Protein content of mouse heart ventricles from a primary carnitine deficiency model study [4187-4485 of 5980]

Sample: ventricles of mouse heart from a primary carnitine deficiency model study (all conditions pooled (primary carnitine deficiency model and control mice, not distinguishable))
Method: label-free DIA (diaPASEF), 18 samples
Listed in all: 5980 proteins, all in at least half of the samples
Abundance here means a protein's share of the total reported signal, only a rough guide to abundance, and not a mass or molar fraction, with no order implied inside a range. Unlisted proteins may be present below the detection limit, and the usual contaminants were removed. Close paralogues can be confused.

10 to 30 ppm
gene_name	accession	protein
Abcg2	Q7TMS5	Broad substrate specificity ATP-binding cassette transporter ABCG2
Abhd6	Q8R2Y0	Monoacylglycerol lipase ABHD6
Abi3	Q8BYZ1	ABI gene family member 3
Acap2	Q6ZQK5	Arf-GAP with coiled-coil, ANK repeat and PH domain-containing protein 2
Adck5	Q80V03	Uncharacterized aarF domain-containing protein kinase 5
Adprs	Q8CG72	ADP-ribosylhydrolase ARH3
Afap1l1	Q8BZI0	Actin filament-associated protein 1-like 1
Agap3	Q8VHH5	Arf-GAP with GTPase, ANK repeat and PH domain-containing protein 3
Aldh18a1	Q9Z110	Delta-1-pyrroline-5-carboxylate synthase
Alox5ap	P30355	Arachidonate 5-lipoxygenase-activating protein
Ano6	Q6P9J9	Anoctamin-6
Ap4s1	Q9WVL1	AP-4 complex subunit sigma-1
Arhgef15	Q5FWH6	Rho guanine nucleotide exchange factor 15
Arhgef17	Q80U35	Rho guanine nucleotide exchange factor 17
Arvcf	P98203	Splicing regulator ARVCF
Asb10	Q91ZT7	Ankyrin repeat and SOCS box protein 10
Atrx	Q61687	Transcriptional regulator ATRX
Bad	Q61337	Bcl2-associated agonist of cell death
Bcas3	Q8CCN5	BCAS3 microtubule associated cell migration factor
Bloc1s5	Q8R015	Biogenesis of lysosome-related organelles complex 1 subunit 5
Brd3	Q8K2F0	Bromodomain-containing protein 3
C1qtnf9	Q4ZJN1	Complement C1q and tumor necrosis factor-related protein 9
Cdk4	P30285	Cyclin-dependent kinase 4
Cmc4	Q61908	Cx9C motif-containing protein 4
Cog6	Q8R3I3	Conserved oligomeric Golgi complex subunit 6
Coq8b	Q566J8	Atypical kinase COQ8B, mitochondrial
Cpb2	Q9JHH6	Carboxypeptidase B2
Cpe	Q00493	Carboxypeptidase E
Crbn	Q8C7D2	Protein cereblon
Creld2	Q9CYA0	Protein disulfide isomerase Creld2
Cryzl2	Q3UNZ8	Quinone oxidoreductase-like protein 2
Ctdp1	Q7TSG2	RNA polymerase II subunit A C-terminal domain phosphatase
Ctdsp1	P58466	Carboxy-terminal domain RNA polymerase II polypeptide A small phosphatase 1
Dapk3	O54784	Death-associated protein kinase 3
Dbh	Q64237	Dopamine beta-hydroxylase
Ddx50	Q99MJ9	ATP-dependent RNA helicase DDX50
Dennd10	Q9D8N2	DENN domain-containing protein 10
Dhx36	Q8VHK9	ATP-dependent DNA/RNA helicase DHX36
Diaph2	O70566	Protein diaphanous homolog 2
Dlgap4	B1AZP2	Disks large-associated protein 4
Dnajc16	Q80TN4	DnaJ homolog subfamily C member 16
Dnajc25	A2ALW5	DnaJ homolog subfamily C member 25
Dnajc5	P60904	DnaJ homolog subfamily C member 5
Ebp	P70245	3-beta-hydroxysteroid-Delta(8),Delta(7)-isomerase
Eef1akmt2	Q9D853	EEF1A lysine methyltransferase 2
Eefsec	Q9JHW4	Selenocysteine-specific elongation factor
Efnb3	O35393	Ephrin-B3
Eps8	Q08509	Epidermal growth factor receptor kinase substrate 8
Eral1	Q9CZU4	GTPase Era, mitochondrial
Etfbkmt	Q80ZM3	Electron transfer flavoprotein beta subunit lysine methyltransferase
Exosc9	Q9JHI7	Exosome complex component RRP45
Extl2	Q9ES89	Exostosin-like 2
F7	P70375	Coagulation factor VII
Fam177a1	Q8BR63	Protein FAM177A1
Fam185a	Q7TPD2	Protein FAM185A
Farp1	F8VPU2	FERM, ARHGEF and pleckstrin domain-containing protein 1
Fen1	P39749	Flap endonuclease 1
Fgf13	A0A067XG51	Fibroblast growth factor 13
Fhip1a	Q505K2	FHF complex subunit HOOK-interacting protein 1A
Fkbp11	Q9D1M7	Peptidyl-prolyl cis-trans isomerase FKBP11
Fnbp1l	Q8K012	Formin-binding protein 1-like
Fto	Q8BGW1	Alpha-ketoglutarate-dependent dioxygenase FTO
Fuca2	Q99KR8	Plasma alpha-L-fucosidase
Ghdc	Q99J23	GH3 domain-containing protein
Gpkow	Q56A08	G-patch domain and KOW motifs-containing protein
Gramd4	Q8CB44	GRAM domain-containing protein 4
Grb10	Q60760	Growth factor receptor-bound protein 10
Gsta2	P10648	Glutathione S-transferase A2
H1-1	P43275	Histone H1.1
Habp4	Q9JKS5	Intracellular hyaluronan-binding protein 4
Hddc2	Q3SXD3	5'-deoxynucleotidase HDDC2
Hectd3	Q3U487	E3 ubiquitin-protein ligase HECTD3
Htra1	Q9R118	Serine protease HTRA1
Hyal2	O35632	Hyaluronidase-2
Igf2bp2	Q5SF07	Insulin-like growth factor 2 mRNA-binding protein 2
Igfals	P70389	Insulin-like growth factor-binding protein complex acid labile subunit
Igkv9-124	A0A075B5K2	Immunoglobulin kappa chain variable 9-124
Impact	O55091	Protein IMPACT
Irf2bpl	Q8K3X4	Probable E3 ubiquitin-protein ligase IRF2BPL
Itpr1	P11881	Inositol 1,4,5-trisphosphate-gated calcium channel ITPR1
Kifbp	Q6ZPU9	KIF-binding protein
Klc4	Q9DBS5	Kinesin light chain 4
Larp7	Q05CL8	La-related protein 7
Lmf2	Q8C3X8	Lipase maturation factor 2
Lrrc8c	Q8R502	Volume-regulated anion channel subunit LRRC8C
Lsm2	O35900	U6 snRNA-associated Sm-like protein LSm2
Lyplal1	Q3UFF7	Lysophospholipase-like protein 1
Maea	Q4VC33	E3 ubiquitin-protein transferase MAEA
Mafg	O54790	Transcription factor MafG
Man2b1	O09159	Lysosomal alpha-mannosidase
Mapk8	Q91Y86	Mitogen-activated protein kinase 8
Mblac2	Q8BL86	Acyl-coenzyme A thioesterase MBLAC2
Mettl17	Q3U2U7	Ribosome assembly protein METTL17, mitochondrial
Mief1	Q8BGV8	Mitochondrial dynamics protein MID51
Mindy1	Q76LS9	Ubiquitin carboxyl-terminal hydrolase MINDY-1
Minpp1	Q9Z2L6	Multiple inositol polyphosphate phosphatase 1
Mitf	Q08874	Microphthalmia-associated transcription factor
Mrpl54	Q9CPW3	Large ribosomal subunit protein mL54
Msrb1	Q9JLC3	Methionine-R-sulfoxide reductase B1
Mtrf1	Q8K126	Peptide chain release factor 1, mitochondrial
Mtrf1l	Q8BJU9	Peptide chain release factor 1-like, mitochondrial
Mtrfr	Q80VP5	Mitochondrial translation release factor in rescue
Myadml2	Q08AU7	Myeloid-associated differentiation marker-like protein 2
Myo9b	Q9QY06	Unconventional myosin-IXb
Naa20	P61600	N-alpha-acetyltransferase 20
Nde1	Q9CZA6	Nuclear distribution protein nudE homolog 1
Ndrg3	Q9QYF9	Protein NDRG3
Ngly1	Q9JI78	Peptide-N(4)-(N-acetyl-beta-glucosaminyl)asparagine amidase
Nop16	Q9CPT5	Nucleolar protein 16
Npr2	Q6VVW5	Atrial natriuretic peptide receptor 2
Ntaq1	Q80WB5	Protein N-terminal glutamine amidohydrolase
Nudt16	Q6P3D0	U8 snoRNA-decapping enzyme
Nup35	Q8R4R6	Nucleoporin NUP35
Nup37	Q9CWU9	Nucleoporin Nup37
Nxn	P97346	Nucleoredoxin
Oxr1	Q4KMM3	Oxidation resistance protein 1
Papss2	O88428	Bifunctional 3'-phosphoadenosine 5'-phosphosulfate synthase 2
Pbld2	Q9CXN7	Phenazine biosynthesis-like domain-containing protein 2
Pcbp4	P57724	Poly(rC)-binding protein 4
Pdcd4	Q61823	Programmed cell death protein 4
Pde4a	O89084	3',5'-cyclic-AMP phosphodiesterase 4A
Pdgfrb	P05622	Platelet-derived growth factor receptor beta
Pds5a	Q6A026	Sister chromatid cohesion protein PDS5 homolog A
Pdxp	P60487	Chronophin
Pex12	Q8VC48	Peroxisome assembly protein 12
Pex7	P97865	Peroxisomal targeting signal 2 receptor
Pglyrp2	Q8VCS0	N-acetylmuramoyl-L-alanine amidase
Pgm2l1	Q8CAA7	Glucose 1,6-bisphosphate synthase
Pi16	Q9ET66	Peptidase inhibitor 16
Pik3c3	Q6PF93	Phosphatidylinositol 3-kinase catalytic subunit type 3
Pik3r1	P26450	Phosphatidylinositol 3-kinase regulatory subunit alpha
Plekha2	Q9ERS5	Pleckstrin homology domain-containing family A member 2
Plpp1	Q61469	Phospholipid phosphatase 1
Plpp7	Q91WB2	Inactive phospholipid phosphatase 7
Plvap	Q91VC4	Plasmalemma vesicle-associated protein
Plxna4	Q80UG2	Plexin-A4
Pml	Q60953	Protein PML
Pnkp	Q9JLV6	Bifunctional polynucleotide phosphatase/kinase
Polb	Q8K409	DNA polymerase beta
Polg2	Q9QZM2	DNA polymerase subunit gamma-2
Polr2c	P97760	DNA-directed RNA polymerase II subunit RPB3
Ppp1r13b	Q62415	Apoptosis-stimulating of p53 protein 1
Ppp1r14a	Q91VC7	Protein phosphatase 1 regulatory subunit 14A
Ppp2r3d	Q9Z176	Serine/threonine-protein phosphatase 2A regulatory subunit B'' subunit delta
Ppp2r5b	Q6PD28	Serine/threonine-protein phosphatase 2A 56 kDa regulatory subunit beta isoform
Ppp3cc	P48455	Serine/threonine-protein phosphatase 2B catalytic subunit gamma isoform
Prcp	Q7TMR0	Lysosomal Pro-X carboxypeptidase
Prkag2	Q91WG5	5'-AMP-activated protein kinase subunit gamma-2
Prkcd	P28867	Protein kinase C delta type
Prmt7	Q922X9	Protein arginine N-methyltransferase 7
Ptgds	O09114	Prostaglandin-H2 D-isomerase
Pus1	Q9WU56	Pseudouridylate synthase 1 homolog
Pycr2	Q922Q4	Pyrroline-5-carboxylate reductase 2
Rab23	P35288	Ras-related protein Rab-23
Rap2b	P61226	Ras-related protein Rap-2b
Rbm15	Q0VBL3	RNA-binding protein 15
Rbm22	Q8BHS3	Pre-mRNA-splicing factor RBM22
Rbms2	Q8VC70	RNA-binding motif, single-stranded-interacting protein 2
Reep1	A0A1D5RLF1	Receptor expression-enhancing protein
Reps1	O54916	RalBP1-associated Eps domain-containing protein 1
Rmc1	Q8VC42	Regulator of MON1-CCZ1 complex
Rnf121	Q8R1Z9	E3 ubiquitin ligase Rnf121
Rnf207	Q3V3A7	RING finger protein 207
Rrm1	P07742	Ribonucleoside-diphosphate reductase large subunit
Rrm2b	Q6PEE3	Ribonucleoside-diphosphate reductase subunit M2 B
Rsl1d1	Q8BVY0	Ribosomal L1 domain-containing protein 1
Rufy3	Q9D394	Protein RUFY3
S100a16	Q9D708	Protein S100-A16
Sar1a	P36536	Small COPII coat GTPase SAR1A
Sbk1	Q8QZX0	Serine/threonine-protein kinase SBK1
Scamp2	Q9ERN0	Secretory carrier-associated membrane protein 2
Sec24a	Q3U2P1	Protein transport protein Sec24A
Selenop	P70274	Selenoprotein P
Sema4b	Q62179	Semaphorin-4B
Septin10	Q8C650	Septin-10
Setd1a	E9PYH6	Histone-lysine N-methyltransferase SETD1A
Sf3b6	P59708	Splicing factor 3B subunit 6
Sfxn4	Q925N1	Sideroflexin-4
Sh2d4a	Q9D7V1	SH2 domain-containing protein 4A
Sin3a	Q60520	Paired amphipathic helix protein Sin3a
Slc25a36	Q922G0	Solute carrier family 25 member 36
Slc28a2	O88627	Sodium/nucleoside cotransporter 2
Smarcb1	Q9Z0H3	SWI/SNF-related matrix-associated actin-dependent regulator of chromatin subfamily B member 1
Smndc1	Q8BGT7	Survival of motor neuron-related-splicing factor 30
Spns1	Q8R0G7	Protein spinster homolog 1
Srgap2	Q91Z67	SLIT-ROBO Rho GTPase-activating protein 2
Stab1	Q8R4Y4	Stabilin-1
Stam	P70297	Signal transducing adapter molecule 1
Stn1	Q8K2X3	CST complex subunit STN1
Stradb	Q8K4T3	STE20-related kinase adapter protein beta
Stx6	Q9JKK1	Syntaxin-6
Styxl2	Q148W8	Serine/threonine/tyrosine-interacting-like protein 2
Szrd1	Q6NXN1	SUZ RNA-binding domain-containing
Taok1	Q5F2E8	Serine/threonine-protein kinase TAO1
Tbc1d15	Q9CXF4	TBC1 domain family member 15
Tbc1d22a	Q8R5A6	TBC1 domain family member 22A
Tbce	Q8CIV8	Tubulin-specific chaperone E
Tbl2	Q9R099	Transducin beta-like protein 2
Tdrd3	Q91W18	Tudor domain-containing protein 3
Tead1	P30051	Transcriptional enhancer factor TEF-1
Tfb2m	Q3TL26	Dimethyladenosine transferase 2, mitochondrial
Thoc2	B1AZI6	THO complex subunit 2
Thyn1	Q91YJ3	Thymocyte nuclear protein 1
Timp3	P39876	Metalloproteinase inhibitor 3
Tm2d3	Q8BJ83	TM2 domain-containing protein 3
Tmem104	Q3TB48	Transmembrane protein 104
Tmem87a	Q8BXN9	Transmembrane protein 87A
Tmtc3	Q8BRH0	Protein O-mannosyl-transferase TMTC3
Trappc2	Q9CQP2	Trafficking protein particle complex subunit 2
Trip12	G5E870	E3 ubiquitin-protein ligase TRIP12
Ttc12	Q8BW49	Tetratricopeptide repeat protein 12
Ttl	P38585	Tubulin--tyrosine ligase
Txnip	Q8BG60	Thioredoxin-interacting protein
Ube2l6	Q9QZU9	Ubiquitin/ISG15-conjugating enzyme E2 L6
Ube3c	Q80U95	Ubiquitin-protein ligase E3C
Ube4a	E9Q735	Ubiquitin conjugation factor E4 A
Ubxn4	Q8VCH8	UBX domain-containing protein 4
Uprt	B1AVZ0	Uracil phosphoribosyltransferase homolog
Usp16	Q99LG0	Ubiquitin carboxyl-terminal hydrolase 16
Vamp7	P70280	Vesicle-associated membrane protein 7
Vipas39	Q8BGQ1	Spermatogenesis-defective protein 39 homolog
Vma21	Q78T54	Vacuolar ATPase assembly integral membrane protein Vma21
Vps11	Q91W86	Vacuolar protein sorting-associated protein 11 homolog
Vps18	Q8R307	Vacuolar protein sorting-associated protein 18 homolog
Vps26c	O35075	Vacuolar protein sorting-associated protein 26C
Vps33b	P59016	Vacuolar protein sorting-associated protein 33B
Vps51	Q3UVL4	Vacuolar protein sorting-associated protein 51 homolog
Vrk1	Q80X41	Serine/threonine-protein kinase VRK1
Wdr20	Q3UWE6	WD repeat-containing protein 20
Wdr45b	Q9CR39	WD repeat domain phosphoinositide-interacting protein 3
Wdr82	Q8BFQ4	WD repeat-containing protein 82
Yy1	Q00899	Transcriptional repressor protein YY1
Zc3h7b	F8VPP8	Zinc finger CCCH type-containing 7B
Zfand6	Q9DCH6	AN1-type zinc finger protein 6
Znf428	Q8C1M2	Zinc finger protein 428
Znf512	Q69Z99	Zinc finger protein 512
Zw10	O54692	Centromere/kinetochore protein zw10 homolog

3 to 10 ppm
symbol	protein_id	protein_name
Ankle2	Q6P1H6	Ankyrin repeat and LEM domain-containing protein 2
Arhgap18	Q8K0Q5	Rho GTPase-activating protein 18
Atg9a	Q68FE2	Autophagy-related protein 9A
Bacc1	Q9DCT6	BPTF-associated chromatin complex component 1
BC004004	A0A3Q4EI31	cDNA sequence BC004004
C2cd2	E9Q3C1	C2 domain-containing protein 2
Calcoco1	Q8CGU1	Calcium-binding and coiled-coil domain-containing protein 1
Cc2d1b	Q8BRN9	Coiled-coil and C2 domain-containing protein 1B
Ccdc9	Q8VC31	Coiled-coil domain-containing protein 9
Chd1l	Q9CXF7	Chromodomain-helicase-DNA-binding protein 1-like
Cox18	Q8VC74	Cytochrome c oxidase assembly protein COX18, mitochondrial
Cpsf1	Q9EPU4	Cleavage and polyadenylation specificity factor subunit 1
Ddx18	Q8K363	ATP-dependent RNA helicase DDX18
Entpd5	Q9WUZ9	Ectonucleoside triphosphate diphosphohydrolase 5
F13b	Q07968	Coagulation factor XIII B chain
F9	P16294	Coagulation factor IX
Fbxo21	Q8VDH1	F-box only protein 21
Gid8	Q9D7M1	Glucose-induced degradation protein 8 homolog
Hook1	Q8BIL5	Protein Hook homolog 1
Hsd17b7	O88736	3-keto-steroid reductase/17-beta-hydroxysteroid dehydrogenase 7
Ifit3	Q64345	Interferon-induced protein with tetratricopeptide repeats 3
Igkv8-30	A0A140T8M3	Immunoglobulin kappa chain variable 8-30
Irf2bp2	E9Q1P8	Interferon regulatory factor 2-binding protein 2
Itpkb	B2RXC2	Kinase
Magi3	Q9EQJ9	Membrane-associated guanylate kinase, WW and PDZ domain-containing protein 3
Map7	O88735	Ensconsin
Mcrip1	Q3UGS4	Mapk-regulated corepressor-interacting protein 1
Meak7	Q8K0P3	MTOR-associated protein MEAK7
Mfap1a/Mfap1b	C0HKD8	Microfibrillar-associated protein 1A
Mink1	Q9JM52	Misshapen-like kinase 1
Myo6	Q64331	Unconventional myosin-VI
Nhp2	Q9CRB2	H/ACA ribonucleoprotein complex subunit 2
Nrbp2	Q91V36	Nuclear receptor-binding protein 2
Ntpcr	Q9CQA9	Cancer-related nucleoside-triphosphatase homolog
Nup107	Q8BH74	Nuclear pore complex protein Nup107
Nup58	Q8R332	Nucleoporin p58/p45
Osbp2	Q5QNQ6	Oxysterol-binding protein 2
Osbpl8	B9EJ86	Oxysterol-binding protein-related protein 8
Pcnt	P48725	Pericentrin
Pde1c	Q64338	Dual specificity calcium/calmodulin-dependent 3',5'-cyclic nucleotide phosphodiesterase 1C
Phactr2	B1AVN9	Phosphatase and actin regulator
Plrg1	Q922V4	Pleiotropic regulator 1
Ppp1r8	Q8R3G1	Nuclear inhibitor of protein phosphatase 1
Prpf3	Q922U1	U4/U6 small nuclear ribonucleoprotein Prp3
Prpf4	Q9DAW6	U4/U6 small nuclear ribonucleoprotein Prp4
Q91WE4	Q91WE4	UPF0729 protein C18orf32 homolog
Qrich1	Q3UA37	Transcriptional regulator QRICH1
Rab3b	Q9CZT8	Ras-related protein Rab-3B
Rabep1	O35551	Rab GTPase-binding effector protein 1
Rgs6	Q9Z2H2	Regulator of G-protein signaling 6
Sat2	Q6P8J2	Thialysine N-epsilon-acetyltransferase
Sema7a	Q9QUR8	Semaphorin-7A
Slc35b2	Q91ZN5	Adenosine 3'-phospho 5'-phosphosulfate transporter 1
Slc43a1	Q8BSM7	Large neutral amino acids transporter small subunit 3
Smad2	Q62432	Mothers against decapentaplegic homolog 2
Snx17	Q8BVL3	Sorting nexin-17
Tmem38b	Q9DAV9	Trimeric intracellular cation channel type B
Tmem50b	Q9D1X9	Transmembrane protein 50B
Trappc2l	Q9JME7	Trafficking protein particle complex subunit 2-like protein
Vps53	Q8CCB4	Vacuolar protein sorting-associated protein 53 homolog
Xrn1	P97789	5'-3' exoribonuclease 1
Zer1	Q80ZJ6	Protein zer-1 homolog